Title: Hercynylcysteine sulfoxide lyase (egt2), Schizosaccharomyces pombe

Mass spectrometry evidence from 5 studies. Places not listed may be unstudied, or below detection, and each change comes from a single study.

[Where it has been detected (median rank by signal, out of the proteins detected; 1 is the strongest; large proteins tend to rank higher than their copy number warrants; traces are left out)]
cultured cells; no. 1200 of 2400 (3 studies, 800 to 1300)

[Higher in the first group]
phosphate-free medium for 4 h vs before starvation [Schizosaccharomyces pombe whole-cell lysates]: 1.3×
phosphate-free medium for 8 h vs before starvation [Schizosaccharomyces pombe whole-cell lysates]: 1.6×
phosphate-free medium for 12 h vs before starvation [Schizosaccharomyces pombe whole-cell lysates]: 1.8×
phosphate-free medium for 24 h vs before starvation [Schizosaccharomyces pombe whole-cell lysates]: 1.8×
phosphate starvation for 12 h vs phosphate-replete medium [culture medium of Schizosaccharomyces pombe cells grown in defined synthetic medium for 12 h]: 10× (n=3)

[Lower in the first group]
thiamine (6 h, slp1 repression) vs 0 h [fission yeast p41-nmt1:slp1 cells grown in EMM]: 1.5× (n=4)